**UGDH (UDP-glucose 6-dehydrogenase) in Sus scrofa [I3LIM2]**

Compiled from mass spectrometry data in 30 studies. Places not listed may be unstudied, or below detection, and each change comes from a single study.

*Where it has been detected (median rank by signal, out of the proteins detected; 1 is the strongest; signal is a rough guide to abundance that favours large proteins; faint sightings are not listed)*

- proximal colon; no. 140 of 3500 (1 study)
- stomach pylorus; no. 130 of 3000 (1 study)
- cecum; no. 180 of 3500 (1 study)
- duodenum; no. 200 of 3500 (1 study)
- stomach fundus; no. 230 of 2400 (1 study)
- pancreas; no. 500 of 6500 (2 studies, 330 to 670)
- liver; no. 380 of 3700 (2 studies, 130 to 630)
- distal colon; no. 370 of 3200 (1 study)
- articular cartilage; no. 150 of 520 (1 study)
- airway leukocytes; no. 350 of 2400 (1 study)
- jejunum; no. 260 of 1300 (1 study)
- jejunum; no. 460 of 3500 (1 study)
- jejunum (Sus scrofa domesticus with Porcine epidemic diarrhea virus); no. 290 of 1300 (1 study)
- ileum; no. 520 of 3300 (1 study)
- small intestine submucosa; no. 340 of 1300 (1 study)
- breast; no. 460 of 2200 (1 study)
- pancreatic ductal organoids; no. 900 of 8300 (1 study)
- pituitary gland; no. 1100 of 6400 (1 study)
- endometrium; no. 960 of 5100 (1 study)
- vocal fold; no. 540 of 1600 (1 study)
- anterior pituitary cells; no. 1200 of 6400 (1 study)
- kidney; no. 860 of 3300 (1 study)
- lung lower lobe; no. 840 of 3200 (1 study)
- artery; no. 710 of 2100 (1 study)
- lung upper lobe; no. 840 of 2900 (1 study)
- lung; no. 1100 of 4600 (1 study)
- lung; no. 1000 of 4200 (2 studies, 660 to 1400)
- peripheral blood mononuclear cells; no. 1000 of 2800 (1 study)
- right ventricle; no. 1300 of 5000 (1 study)
- granulosa cells; no. 1100 of 3700 (2 studies, 400 to 1900)
- right atrium; no. 1400 of 5200 (1 study)
- left atrium; no. 1400 of 5200 (1 study)
- left ventricle; no. 1500 of 5000 (1 study)
- IPEC-J2 cells; no. 970 of 2000 (1 study)
- heart; no. 1000 of 2400 (1 study)
- IPEC-J2 cells (Sus scrofa with Salmonella enterica); no. 1000 of 2100 (1 study)
- fermented sausage (Sus scrofa with Lactococcus lactis); no. 1200 of 1900 (1 study)
- skeletal muscle; no. 2100 of 3000 (1 study)
- longissimus dorsi muscle; no. 3100 of 5100 (1 study)

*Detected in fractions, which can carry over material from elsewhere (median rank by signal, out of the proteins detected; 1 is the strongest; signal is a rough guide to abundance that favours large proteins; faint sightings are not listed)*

- liver, cytosol; no. 69 of 1300 (1 study)
- liver, microsomes; no. 91 of 1600 (1 study)
- breast, decellularized extracellular matrix; no. 190 of 1300 (1 study)
- liver, microsomes; no. 250 of 1800 (1 study)
- artery, decellularized extracellular matrix; no. 530 of 2400 (1 study)

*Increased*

- Duchenne muscular dystrophy model (DMD exon 52 deletion) vs wild type [skeletal muscle (tibialis cranialis) of 3.5-month-old pigs]: 1.8-fold (n=3)

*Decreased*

- 240 days vs 60 days of age [backfat of Ningxiang barrow pigs]: 1.3-fold (n=3)
- 6 months vs 0 months old, small-body Lijiang pigs [longissimus dorsi muscle of small-body Lijiang pigs]: 2.2-fold (n=3)